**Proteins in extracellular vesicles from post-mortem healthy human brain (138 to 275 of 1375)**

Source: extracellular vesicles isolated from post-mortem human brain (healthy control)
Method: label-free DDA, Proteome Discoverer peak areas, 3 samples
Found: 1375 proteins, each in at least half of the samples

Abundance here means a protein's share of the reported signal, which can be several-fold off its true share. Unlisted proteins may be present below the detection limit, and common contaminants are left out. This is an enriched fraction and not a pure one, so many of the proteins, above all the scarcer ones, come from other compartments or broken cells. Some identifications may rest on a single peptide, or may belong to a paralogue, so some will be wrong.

ATP2B3 Plasma membrane calcium-transporting ATPase 3 [Q16720] | 1300 ppm
TUBAL3 Tubulin alpha chain-like 3 [A6NHL2] | 1300 ppm
HEPACAM Hepatic and glial cell adhesion molecule [Q14CZ8] | 1300 ppm
HSPA1A Heat shock 70 kDa protein 1A [P0DMV8] | 1200 ppm
MAP1B Microtubule-associated protein 1B [P46821] | 1200 ppm
CRMP1 Dihydropyrimidinase-related protein 1 [Q14194] | 1200 ppm
RAB8B Ras-related protein Rab-8B [Q92930] | 1200 ppm
SLC3A2 Amino acid transporter heavy chain SLC3A2 [P08195] | 1200 ppm
CD200 OX-2 membrane glycoprotein [P41217] | 1200 ppm
RAB7A Ras-related protein Rab-7a [P51149] | 1200 ppm
RAB8A Ras-related protein Rab-8A [P61006] | 1100 ppm
CADM3 Cell adhesion molecule 3 [Q8N126] | 1100 ppm
PICALM Phosphatidylinositol-binding clathrin assembly protein [Q13492] | 1100 ppm
VAMP2 Vesicle-associated membrane protein 2 [P63027] | 1100 ppm
SH3GL2 Endophilin-A1 [Q99962] | 1100 ppm
GDA Guanine deaminase [Q9Y2T3] | 1100 ppm
CRYM Ketimine reductase mu-crystallin [Q14894] | 1100 ppm
ATP6V1B2 V-type proton ATPase subunit B, brain isoform [P21281] | 1100 ppm
HPRT1 Hypoxanthine-guanine phosphoribosyltransferase [P00492] | 1000 ppm
ANK2 Ankyrin-2 [Q01484] | 1000 ppm
RAC1 Ras-related C3 botulinum toxin substrate 1 [P63000] | 1000 ppm
AFDN Afadin [P55196] | 1000 ppm, found in 2 of 3
RAB39B Ras-related protein Rab-39B [Q96DA2] | 1000 ppm
PACSIN1 Protein kinase C and casein kinase substrate in neurons protein 1 [Q9BY11] | 1000 ppm
EPB41L3 Band 4.1-like protein 3 [Q9Y2J2] | 1000 ppm
SEPTIN5 Septin-5 [Q99719] | 1000 ppm
TTYH1 Protein tweety homolog 1 [Q9H313] | 1000 ppm
AP2A1 AP-2 complex subunit alpha-1 [O95782] | 990 ppm
FLOT2 Flotillin-2 [Q14254] | 990 ppm
RAB2A Ras-related protein Rab-2A [P61019] | 990 ppm
CNTNAP1 Contactin-associated protein 1 [P78357] | 980 ppm
AP2A2 AP-2 complex subunit alpha-2 [O94973] | 970 ppm
ITGAV Integrin alpha-V [P06756] | 950 ppm
NAPA Alpha-soluble NSF attachment protein [P54920] | 940 ppm
PPP3CA Protein phosphatase 3 catalytic subunit alpha [Q08209] | 940 ppm
SEPTIN11 Septin-11 [Q9NVA2] | 940 ppm
DST Dystonin [Q03001] | 920 ppm
ANXA2 Annexin A2 [P07355] | 910 ppm
GNAQ Guanine nucleotide-binding protein G(q) subunit alpha [P50148] | 910 ppm
VSNL1 Visinin-like protein 1 [P62760] | 910 ppm
BSG Basigin [P35613] | 900 ppm
ATP6V1H V-type proton ATPase subunit H [Q9UI12] | 900 ppm
HBA1 Hemoglobin subunit alpha [P69905] | 890 ppm
RAB2B Ras-related protein Rab-2B [Q8WUD1] | 880 ppm
NPTN Neuroplastin [Q9Y639] | 870 ppm
LTF Lactotransferrin [P02788] | 870 ppm
RHOA Transforming protein RhoA [P61586] | 860 ppm
PYGB Glycogen phosphorylase, brain form [P11216] | 860 ppm
AP2M1 AP-2 complex subunit mu [Q96CW1] | 860 ppm
TKT Transketolase [P29401] | 840 ppm
SLC17A6 Vesicular glutamate transporter 2 [Q9P2U8] | 840 ppm
RAP2A Ras-related protein Rap-2a [P10114] | 840 ppm
DYNC1H1 Cytoplasmic dynein 1 heavy chain 1 [Q14204] | 830 ppm
PRDX1 Peroxiredoxin-1 [Q06830] | 830 ppm
ATP8A1 Phospholipid-transporting ATPase IA [Q9Y2Q0] | 820 ppm
UBA1 Ubiquitin-like modifier-activating enzyme 1 [P22314] | 820 ppm
CDC42 Cell division control protein 42 homolog [P60953] | 820 ppm
SEPTIN6 Septin-6 [Q14141] | 810 ppm
DDAH1 N(G),N(G)-dimethylarginine dimethylaminohydrolase 1 [O94760] | 800 ppm
DNM1 Dynamin-1 [Q05193] | 800 ppm
CTNNA2 Catenin alpha-2 [P26232] | 800 ppm
ANXA11 Annexin A11 [P50995] | 790 ppm
CAMK2B Calcium/calmodulin-dependent protein kinase type II subunit beta [Q13554] | 780 ppm
MBP Myelin basic protein [P02686] | 780 ppm
SEPTIN2 Septin-2 [Q15019] | 780 ppm
CAMK2D Calcium/calmodulin-dependent protein kinase type II subunit delta [Q13557] | 770 ppm
ITGB2 Integrin beta-2 [P05107] | 770 ppm
CTNNB1 Catenin beta-1 [P35222] | 760 ppm
DPYSL5 Dihydropyrimidinase-related protein 5 [Q9BPU6] | 750 ppm
ANXA7 Annexin A7 [P20073] | 750 ppm
KRAS GTPase KRas [P01116] | 750 ppm
ADD1 Alpha-adducin [P35611] | 740 ppm
PPP2R1A Serine/threonine-protein phosphatase 2A 65 kDa regulatory subunit A alpha isoform [P30153] | 740 ppm
SEPTIN8 Septin-8 [Q92599] | 740 ppm
SLC17A7 Vesicular glutamate transporter 1 [Q9P2U7] | 730 ppm
NPEPPS Puromycin-sensitive aminopeptidase [P55786] | 730 ppm
FLOT1 Flotillin-1 [O75955] | 720 ppm
VAMP1 Vesicle-associated membrane protein 1 [P23763] | 710 ppm
CD81 CD81 antigen [P60033] | 710 ppm
RAB6A Ras-related protein Rab-6A [P20340] | 710 ppm
RAB14 Ras-related protein Rab-14 [P61106] | 710 ppm
RAB5C Ras-related protein Rab-5C [P51148] | 700 ppm
PFN1 Profilin-1 [P07737] | 700 ppm
ARHGDIA Rho GDP-dissociation inhibitor 1 [P52565] | 700 ppm
ATP6V1C1 V-type proton ATPase subunit C 1 [P21283] | 700 ppm
LANCL2 LanC-like protein 2 [Q9NS86] | 690 ppm
GLUL Glutamine synthetase [P15104] | 690 ppm
CAMK2G Calcium/calmodulin-dependent protein kinase type II subunit gamma [Q13555] | 690 ppm
CAND1 Cullin-associated NEDD8-dissociated protein 1 [Q86VP6] | 690 ppm
BIN1 Myc box-dependent-interacting protein 1 [O00499] | 680 ppm
NHERF1 Na(+)/H(+) exchange regulatory cofactor NHE-RF1 [O14745] | 680 ppm
RAB6B Ras-related protein Rab-6B [Q9NRW1] | 680 ppm
RAP2B Ras-related protein Rap-2b [P61225] | 670 ppm
ACOT7 Cytosolic acyl coenzyme A thioester hydrolase [O00154] | 670 ppm
AK1 Adenylate kinase isoenzyme 1 [P00568] | 670 ppm
IGHG1 Immunoglobulin heavy constant gamma 1 [P01857] | 670 ppm
EEF1A1 Elongation factor 1-alpha 1 [P68104] | 660 ppm
EZR Ezrin [P15311] | 650 ppm
PLCXD2 PI-PLC X domain-containing protein 2 [Q0VAA5] | 650 ppm
SLC1A6 Excitatory amino acid transporter 4 [P48664] | 640 ppm
CFL2 Cofilin-2 [Q9Y281] | 640 ppm
PARK7 Parkinson disease protein 7 [Q99497] | 630 ppm
HRAS GTPase HRas [P01112] | 630 ppm
MAL2 Protein MAL2 [Q969L2] | 630 ppm
CPNE5 Copine-5 [Q9HCH3] | 630 ppm
RAP2C Ras-related protein Rap-2c [Q9Y3L5] | 620 ppm
SLC6A17 Sodium-dependent neutral amino acid transporter SLC6A17 [Q9H1V8] | 620 ppm
LANCL1 Glutathione S-transferase LANCL1 [O43813] | 610 ppm
MAP1A Microtubule-associated protein 1A [P78559] | 610 ppm
GNAZ Guanine nucleotide-binding protein G(z) subunit alpha [P19086] | 610 ppm
AMPH Amphiphysin [P49418] | 600 ppm
CCT7 T-complex protein 1 subunit eta [Q99832] | 600 ppm
NCKAP1 Nck-associated protein 1 [Q9Y2A7] | 590 ppm
SLC2A3 Solute carrier family 2, facilitated glucose transporter member 3 [P11169] | 580 ppm
RAB4A Ras-related protein Rab-4A [P20338] | 580 ppm
NDRG2 Protein NDRG2 [Q9UN36] | 580 ppm
AQP4 Aquaporin-4 [P55087] | 580 ppm
DPP10 Inactive dipeptidyl peptidase 10 [Q8N608] | 580 ppm
DNM1L Dynamin-1-like protein [O00429] | 580 ppm
QDPR Dihydropteridine reductase [P09417] | 580 ppm
SEPTIN3 Neuronal-specific septin-3 [Q9UH03] | 580 ppm
PDCD6IP Programmed cell death 6-interacting protein [Q8WUM4] | 570 ppm
HSPA4 Heat shock 70 kDa protein 4 [P34932] | 570 ppm
CTSD Cathepsin D [P07339] | 570 ppm
IGHA1 Immunoglobulin heavy constant alpha 1 [P01876] | 570 ppm
CYFIP2 Cytoplasmic FMR1-interacting protein 2 [Q96F07] | 560 ppm
PLCB1 1-phosphatidylinositol 4,5-bisphosphate phosphodiesterase beta-1 [Q9NQ66] | 560 ppm
ANXA4 Annexin A4 [P09525] | 560 ppm
RAB5B Ras-related protein Rab-5B [P61020] | 560 ppm
GNG12 Guanine nucleotide-binding protein G(I)/G(S)/G(O) subunit gamma-12 [Q9UBI6] | 550 ppm
PRKAR2B cAMP-dependent protein kinase type II-beta regulatory subunit [P31323] | 550 ppm
MAPRE3 Microtubule-associated protein RP/EB family member 3 [Q9UPY8] | 550 ppm
PFKM ATP-dependent 6-phosphofructokinase, muscle type [P08237] | 550 ppm
EEF1A2 Elongation factor 1-alpha 2 [Q05639] | 550 ppm
MAPK1 Mitogen-activated protein kinase 1 [P28482] | 550 ppm
JUP Junction plakoglobin [P14923] | 540 ppm
RAB12 Ras-related protein Rab-12 [Q6IQ22] | 540 ppm
CNDP2 Cytosolic non-specific dipeptidase [Q96KP4] | 540 ppm